Title: Arabidopsis thaliana CURT1D – Protein CURVATURE THYLAKOID 1D, chloroplastic [Q8LDD3]

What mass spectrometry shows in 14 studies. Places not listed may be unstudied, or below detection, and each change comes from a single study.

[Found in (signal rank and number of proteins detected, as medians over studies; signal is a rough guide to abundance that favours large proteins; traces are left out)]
• mature pollen  #980 of 3700 (1 study)
• whole plant  #1400 of 4600 (3 studies, 1400 to 2400)
• leaf  #1800 of 3200 (4 studies, 970 to 2200)
• seed  #4300 of 7800 (1 study)
• seedling  #3600 of 5400 (5 studies, 2100 to 3800)

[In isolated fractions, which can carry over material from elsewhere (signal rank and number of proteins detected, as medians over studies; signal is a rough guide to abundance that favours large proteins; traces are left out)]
• shoot, thylakoids  #360 of 2600 (1 study)

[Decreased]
• leaves of 5-week-old Arabidopsis thaliana Col-0 plants | 8 h high light vs normal light | 1.6x (n=4)
• 8-day-old dark-grown seedlings of Arabidopsis thaliana | lon1-1 mutant vs wild type Col-0 | 2.1x (n=3)